# Bacteroides thetaiotaomicron leuA (2-isopropylmalate synthase (EC 2.3.3.13) (Alpha-IPM synthase) (Alpha-isopropylmalate synthase)) [Q8A6L6]

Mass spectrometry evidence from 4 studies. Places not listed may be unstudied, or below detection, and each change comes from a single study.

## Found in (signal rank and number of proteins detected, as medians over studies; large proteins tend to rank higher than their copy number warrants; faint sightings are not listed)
cultured cells (Bacteroides thetaiotaomicron with Agathobacter rectalis): rank 430 of 2000 (1 study)
cultured cells: rank 520 of 1900 (4 studies, 270 to 1200)

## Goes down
mucin vs glucose as sole carbon source [Bacteroides thetaiotaomicron VPI-5482 cultures in minimal medium]: 1.5× (n=3)
rokA (glucokinase) deletion vs wild type [whole cells of Bacteroides thetaiotaomicron VPI-5482]: 1.8× (n=5)
rokA deletion in ppGpp0 background vs ppGpp0 alone [whole cells of Bacteroides thetaiotaomicron VPI-5482]: 2.3× (n=6)